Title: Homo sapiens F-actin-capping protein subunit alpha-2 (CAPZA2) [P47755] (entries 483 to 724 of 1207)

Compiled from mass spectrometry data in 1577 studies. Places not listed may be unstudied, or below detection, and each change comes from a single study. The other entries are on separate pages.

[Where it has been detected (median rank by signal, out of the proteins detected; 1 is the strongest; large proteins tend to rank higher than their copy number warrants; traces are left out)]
  KARPAS-45 cells [#740 of 3400 (1 study)]
  limbal epithelial stem cells [#820 of 4100 (1 study)]
  coronary artery endothelial cells [#710 of 3100 (3 studies, 210 to 840)]
  umbilical cord blood [#600 of 2200 (1 study)]
  liver [#880 of 4700 (21 studies, middle half 640 to 1200)]
  A431 cells [#1100 of 7900 (3 studies, 1100 to 1900)]
  internal thoracic artery endothelial cells [#710 of 3000 (1 study)]
  SK-HEP-1 cells [#780 of 3600 (1 study)]
  pancreatic duct-like organoids [#930 of 5200 (2 studies, 690 to 1200)]
  mural thrombus [#540 of 1700 (1 study)]
  OCI-AML2 cells [#950 of 5200 (2 studies, 760 to 1100)]
  left ventricle myocardium [#690 of 2700 (2 studies, 620 to 760)]
  PLB-985 cells [#1000 of 5900 (1 study)]
  CD4+CCR6+ T cells [#930 of 5000 (1 study)]
  SKOV3-IP1 cells [#1000 of 6300 (1 study)]
  trophectoderm-like cells [#1200 of 8600 (1 study)]
  lymph node [#590 of 2000 (1 study)]
  H9 embryonic stem cells [#890 of 4600 (1 study)]
  MOLM-13 cells [#920 of 4800 (4 studies, 850 to 980)]
  meningioma [#430 of 1100 (3 studies, 210 to 450)]
  CD8+ T cell clones [#710 of 2800 (1 study)]
  iPS cells [#770 of 3400 (5 studies, 580 to 1100)]
  HPB-ALL cells [#760 of 3200 (1 study)]
  breast tumor [#740 of 3100 (8 studies, middle half 640 to 1100)]
  HepG2 cells [#1000 of 5800 (21 studies, middle half 710 to 1200)]
  CD8+ T cells [#650 of 2400 (4 studies, 250 to 730)]
  arterial media [#350 of 670 (1 study)]
  regulatory T cells [#750 of 3100 (1 study)]
  HFFF2 cells [#1100 of 6700 (1 study)]
  NCI-H1975 cells [#1000 of 5500 (2 studies, 670 to 1300)]
  sperm [#910 of 4500 (6 studies, 640 to 2600)]
  myotubes [#680 of 2500 (3 studies, 460 to 740)]
  sonicate fluid [#590 of 1900 (2 studies, 470 to 700)]
  HPAC cells [#670 of 2400 (3 studies, 460 to 720)]
  colorectal adenoma [#980 of 5200 (2 studies, 240 to 1700)]
  HPNE cells [#960 of 4900 (1 study)]
  Ewing sarcoma cells [#1200 of 7300 (1 study)]
  iPSC-derived cardiomyocyte differentiation culture [#910 of 4400 (1 study)]
  Huh7 cells (Homo sapiens with Zika virus) [#580 of 1800 (1 study)]
  CD3+ T cells [#770 of 3100 (1 study)]
  jejunal enterocytes [#1100 of 6200 (1 study)]
  H1299 cells [#1200 of 7300 (3 studies, 800 to 2100)]
  cytotrophoblast progenitor cells [#740 of 2900 (1 study)]
  lung alveoli [#570 of 1700 (1 study)]
  thyroid [#610 of 1900 (3 studies, 410 to 620)]
  neural stem cells [#1300 of 8400 (2 studies, 820 to 1700)]
  HPAF-II cells [#860 of 3800 (2 studies, 600 to 1100)]
  sputum [#600 of 1800 (3 studies, 530 to 820)]
  jejunal mucosa [#1100 of 6400 (1 study)]
  upper respiratory tract swabs (Homo sapiens with Severe acute respiratory syndrome coronavirus 2) [#490 of 1200 (1 study)]
  EA.hy926 cells [#1200 of 7900 (2 studies, 680 to 1800)]
  D283 Med cells [#1400 of 9600 (1 study)]
  BT40 cells [#960 of 4600 (1 study)]
  Huh7 cells [#1200 of 7000 (12 studies, middle half 720 to 1900)]
  ABC-1 cells [#810 of 3300 (1 study)]
  saliva [#420 of 900 (3 studies, 250 to 580)]
  SW48 cells [#820 of 3400 (1 study)]
  AC16 cells (Homo sapiens with Severe acute respiratory syndrome coronavirus 2) [#940 of 4400 (1 study)]
  MCF-7 cells [#920 of 4200 (36 studies, middle half 780 to 1700)]
  MO3.13 cells [#630 of 2000 (3 studies, 600 to 1100)]
  bronchial epithelial cells [#870 of 3700 (3 studies, 750 to 1100)]
  T-REx-293 cells [#1200 of 7100 (2 studies)]
  ocular surface [#570 of 1600 (1 study)]
  PC-3 cells [#1000 of 5200 (9 studies, middle half 860 to 1300)]
  fibroblastic foci [#640 of 2000 (2 studies, 580 to 700)]
  NUGC-4 cells [#690 of 2300 (1 study)]
  HL-60 cells [#1000 of 5400 (5 studies, 850 to 3100)]
  HFFF-TERT fibroblasts [#1200 of 6900 (2 studies)]
  HFFF-TERT fibroblasts (Homo sapiens with Vaccinia virus) [#1200 of 6900 (2 studies)]
  WPMY-1 cells [#800 of 3100 (1 study)]
  MRC-5 cells [#860 of 3500 (3 studies, 690 to 1300)]
  Panc 10.05 cells [#1100 of 5500 (1 study)]
  epidermis of skin equivalent [#880 of 3700 (1 study)]
  gingival crevicular fluid (Homo sapiens with microbial community) [#720 of 2500 (1 study)]
  SUM159PT cells [#1100 of 5600 (6 studies, 270 to 1800)]
  iPSC-derived neural cells [#1300 of 8300 (1 study)]
  786-O cells [#630 of 1900 (2 studies, 520 to 750)]
  22Rv1 cells [#1000 of 5100 (8 studies, middle half 760 to 1100)]
  naive pluripotent stem cells [#960 of 4300 (1 study)]
  SUP-T1 cells [#760 of 2700 (2 studies, 710 to 810)]
  pancreas [#990 of 4500 (5 studies, 530 to 1100)]
  MCF10A cells [#990 of 4500 (10 studies, middle half 740 to 1300)]
  DLD-1 cells [#910 of 3800 (9 studies, middle half 830 to 1100)]
  peripheral blood mononuclear cells [#1100 of 5900 (5 studies, 380 to 2800)]
  neuroblastoma cells [#760 of 2700 (2 studies, 760 to 770)]
  adipose-derived stem cells [#820 of 3100 (1 study)]
  BEAS-2B cells [#620 of 1700 (2 studies, 570 to 670)]
  1411H cells [#680 of 2100 (1 study)]
  HEL cells [#1100 of 5500 (1 study)]
  colon cancer cells [#1200 of 6100 (1 study)]
  ML-2 cells [#1100 of 5800 (1 study)]
  SUIT-2 cells [#720 of 2300 (2 studies, 530 to 920)]
  EGI-1 cells [#1200 of 5800 (1 study)]
  prefrontal cortex [#620 of 1600 (3 studies, 460 to 900)]
  N/TERT keratinocytes [#1000 of 4700 (1 study)]
  induced hepatocytes [#1200 of 5900 (1 study)]
  C3A cells [#900 of 3400 (1 study)]
  hepatic progenitor cells [#890 of 3400 (1 study)]
  RPE1 cells [#850 of 3000 (5 studies, 240 to 1200)]
  LX-2 cells [#1300 of 7300 (2 studies, 200 to 2500)]
  NLF cells [#930 of 3600 (1 study)]
  granulosa cells [#980 of 4000 (4 studies, 830 to 2100)]
  RKO cells [#1100 of 5200 (9 studies, middle half 1100 to 1700)]
  KURAMOCHI cells [#1100 of 5100 (1 study)]
  BxPC-3 cells [#900 of 3300 (3 studies, 570 to 960)]
  CuFi-5 cells [#950 of 3700 (1 study)]
  hematopoietic stem cells [#920 of 3500 (1 study)]
  right ventricle myocardium [#800 of 2600 (1 study)]
  alveoli [#580 of 1400 (1 study)]
  brainstem organoids [#860 of 3000 (1 study)]
  SiHa cells [#590 of 1400 (1 study)]
  oral squamous cell carcinoma tissue [#650 of 1700 (1 study)]
  imBMEP-A cells [#940 of 3500 (1 study)]
  keratinocytes [#1000 of 4100 (6 studies, 870 to 2100)]
  Ramos cells [#1100 of 4500 (5 studies, 770 to 2400)]
  Burkitt lymphoma tumor [#1100 of 4900 (1 study)]
  spleen [#900 of 3200 (1 study)]
  Huh7 cells (Homo sapiens with Poliovirus) [#670 of 1800 (1 study)]
  chronic lymphocytic leukemia cells [#960 of 3600 (2 studies, 620 to 1300)]
  honeycomb cyst airway [#950 of 3500 (1 study)]
  HaCaT cells [#1000 of 3900 (7 studies, 840 to 2500)]
  Caco-2 cells [#1100 of 4900 (6 studies, 430 to 2000)]
  H1688 cells [#740 of 2200 (1 study)]
  K029A cells [#1300 of 6600 (1 study)]
  intestine [#780 of 2400 (2 studies, 520 to 1000)]
  induced regulatory T cells [#950 of 3500 (1 study)]
  MOLT-16 cells [#930 of 3400 (1 study)]
  SK-N-SH cells (Homo sapiens with West Nile virus) [#910 of 3200 (1 study)]
  SK-N-SH cells (Homo sapiens with Japanese encephalitis virus) [#910 of 3200 (1 study)]
  2102Ep cells [#920 of 3200 (1 study)]
  embryonic stem cells [#1400 of 7100 (6 studies, 530 to 2400)]
  pancreatic stellate cells [#840 of 2600 (2 studies, 620 to 1100)]
  HEK293 cells [#1300 of 5900 (49 studies, middle half 1000 to 2000)]
  PNT1A cells [#1200 of 5300 (1 study)]
  MDA-MB-468 cells [#1200 of 5600 (5 studies, 960 to 2200)]
  nucleus pulposus [#470 of 830 (1 study)]
  ovarian clear cell carcinoma cells [#1300 of 6100 (1 study)]
  HEK293A cells [#1100 of 4400 (1 study)]
  acute myeloid leukemia cells [#1100 of 4300 (1 study)]
  brain parenchyma [#390 of 570 (1 study)]
  cartilage [#410 of 620 (1 study)]
  primary hepatocytes [#1200 of 4900 (3 studies, 550 to 1200)]
  SK-MEL-28 cells [#1400 of 7000 (2 studies, 1300 to 1500)]
  iPSC-derived retinal pigment epithelium [#1400 of 7600 (1 study)]
  H441 cells [#1400 of 7600 (3 studies, 530 to 2000)]
  H226 cells [#930 of 3100 (1 study)]
  bile [#750 of 2000 (2 studies, 690 to 820)]
  nasal epithelium ALI culture [#1100 of 4300 (1 study)]
  skull bone marrow [#1100 of 4300 (1 study)]
  nasal epithelium ALI culture (Homo sapiens with Severe acute respiratory syndrome coronavirus 2) [#1100 of 4300 (1 study)]
  HCT116 cells [#1200 of 4900 (33 studies, middle half 940 to 1600)]
  bone marrow mesenchymal stem cells [#1100 of 4000 (3 studies, 590 to 2200)]
  Huh7 cells (Homo sapiens with Dengue virus) [#720 of 1800 (1 study)]
  uterosacral ligament [#500 of 870 (1 study)]
  epithelium overlying fibroblastic foci [#850 of 2500 (1 study)]
  HCC1937 cells [#1100 of 4100 (1 study)]
  SH-SY5Y cells [#1500 of 7300 (14 studies, middle half 860 to 1900)]
  amniotic fluid cells [#800 of 2200 (2 studies, 750 to 850)]
  U-87 MG cells [#1200 of 5200 (4 studies, 420 to 1700)]
  LNCaP AI cells [#1400 of 6700 (1 study)]
  exocrine pancreas [#1300 of 5800 (2 studies, 890 to 1700)]
  small airway [#880 of 2600 (1 study)]
  low-density neutrophils [#980 of 3200 (1 study)]
  ACH-3P cells [#880 of 2600 (1 study)]
  B cells [#930 of 2900 (3 studies, 660 to 2400)]
  WM-266-4 cells [#860 of 2500 (1 study)]
  CD4+ T cells [#1300 of 5200 (4 studies, 580 to 2200)]
  PeTa cells [#1100 of 3700 (1 study)]
  intervertebral disc [#650 of 1400 (1 study)]
  iPSC-derived podocytes [#1000 of 3400 (1 study)]
  cultured cancer cells [#1600 of 8300 (1 study)]
  RT-112 cells [#890 of 2600 (2 studies, 560 to 1200)]
  HAP1 cells [#1500 of 7000 (12 studies, middle half 890 to 1800)]
  cancer cell lines [#1500 of 6900 (2 studies, 800 to 2200)]
  T47D cells [#1200 of 4300 (8 studies, middle half 1000 to 1400)]
  RPMI-8226 cells [#1400 of 6200 (2 studies, 1200 to 1600)]
  MRC-5 cells (Homo sapiens with Simian adenovirus Y25 with Severe acute respiratory syndrome coronavirus 2) [#1400 of 5900 (1 study)]
  neuroepithelial stem cells [#1000 of 3200 (1 study)]
  coronary artery [#530 of 880 (1 study)]
  duodenum [#650 of 1300 (2 studies, 610 to 690)]
  BE(2)-C cells [#1300 of 5400 (2 studies, 570 to 2100)]
  AGS cells [#1300 of 5300 (3 studies, 460 to 1700)]
  TEX cells [#1500 of 6800 (1 study)]
  HEK293T cells [#1300 of 5400 (41 studies, middle half 820 to 1900)]
  tubulointerstitium [#650 of 1300 (1 study)]
  midbrain organoids [#1200 of 4400 (2 studies, 420 to 2000)]
  T24 cells [#1400 of 5700 (3 studies, 530 to 2000)]
  alveolar type 2 epithelial cells [#920 of 2600 (1 study)]
  UPMM3 cells [#1000 of 3200 (1 study)]
  THP-1 macrophages [#1100 of 4000 (10 studies, middle half 560 to 1300)]
  DU145 cells [#1400 of 6200 (2 studies, 1200 to 1700)]
  OVSAHO cells [#1300 of 5000 (1 study)]
  activated CD4+ T cells [#1100 of 3400 (1 study)]
  A549-ACE2 cells (Homo sapiens with Severe acute respiratory syndrome coronavirus 2) [#1400 of 5700 (3 studies, 510 to 2900)]
  SK-N-SH cells [#1100 of 3300 (1 study)]
  motor cortex [#1000 of 3000 (1 study)]
  HepAD38 cells [#1200 of 4400 (1 study)]
  UPMD2 cells [#1000 of 3200 (1 study)]
  UPMM2 cells [#1000 of 3000 (1 study)]
  Huh7 cells (Homo sapiens with Severe acute respiratory syndrome coronavirus 2) [#1400 of 5900 (2 studies, 880 to 2000)]
  chorionic villi [#720 of 1500 (1 study)]
  HFFF2 cells (Homo sapiens with Human betaherpesvirus 5) [#1500 of 6800 (1 study)]
  SiHa cells (Homo sapiens with Human papillomavirus type 16) [#1200 of 3900 (1 study)]
  pelvis bone marrow [#1400 of 5500 (1 study)]
  breast lobules [#560 of 900 (1 study)]
  MOLT-4 cells [#1400 of 5600 (2 studies, 1200 to 1600)]
  HGEK-16 gingival keratinocytes [#1000 of 3100 (1 study)]
  esophageal epithelium [#940 of 2500 (1 study)]
  A549-ACE2 cells [#1400 of 5700 (3 studies, 610 to 2700)]
  hepatocyte-like cells [#1100 of 3300 (1 study)]
  MEL202 R625G-DEG cells [#1700 of 7900 (1 study)]
  left atrial appendage [#890 of 2200 (1 study)]
  N/TERT-1 keratinocytes [#1600 of 6900 (1 study)]
  podocytes [#990 of 2700 (2 studies, 780 to 1200)]
  iPSC-derived astrocytes [#1600 of 6800 (3 studies, 750 to 2000)]
  urine [#910 of 2300 (4 studies, 340 to 1400)]
  MCF7 and T47D cells [#1700 of 7400 (1 study)]
  LUHMES cells [#1300 of 4700 (2 studies, 1100 to 1600)]
  HFFF-TERT fibroblasts (Homo sapiens with Human betaherpesvirus 5) [#1600 of 7000 (2 studies, 1400 to 1900)]
  SU-DIPGXIII cells [#990 of 2600 (1 study)]
  H1792 cells [#1000 of 2900 (1 study)]
  urothelial tumoroids [#1200 of 3800 (1 study)]
  MKL-1 cells (Homo sapiens with Merkel cell polyomavirus) [#1200 of 3900 (1 study)]
  H4 neuroglioma cells [#1100 of 3500 (1 study)]
  bone marrow leukemic blasts [#900 of 2200 (1 study)]
  THP-1 cells [#1300 of 4400 (19 studies, middle half 920 to 1800)]
  GSC456 glioblastoma stem cells [#1600 of 7000 (1 study)]
  Patu-T cells [#1000 of 2800 (1 study)]
  JHOC-5 cells [#1600 of 6900 (2 studies, 670 to 2600)]
  iPSC-derived skeletal muscle cells [#670 of 1200 (1 study)]
  COR-L24 cells [#1800 of 8500 (1 study)]
  iPSC-derived neural stem cells (Homo sapiens with Dengue virus) [#760 of 1500 (1 study)]
  Huh1 cells [#1500 of 5900 (2 studies, 1300 to 1700)]
  IGROV1 cells [#1400 of 5200 (1 study)]
  SCC13 cells [#1300 of 4400 (1 study)]
  KBM-7 cells [#1700 of 7500 (1 study)]
  U2OS cells [#1400 of 5200 (18 studies, middle half 1100 to 1800)]
  THP-1 cells (Homo sapiens with Mycobacterium marinum) [#1100 of 3100 (1 study)]
  iPSC-derived neural stem cells (Homo sapiens with Zika virus) [#770 of 1500 (1 study)]
  air-liquid interface bronchial epithelial cultures (Homo sapiens with Rhinovirus C) [#880 of 1900 (1 study)]
  ERα-CALUX cells [#1400 of 4700 (1 study)]
  HLE-B3 cells [#1400 of 4600 (1 study)]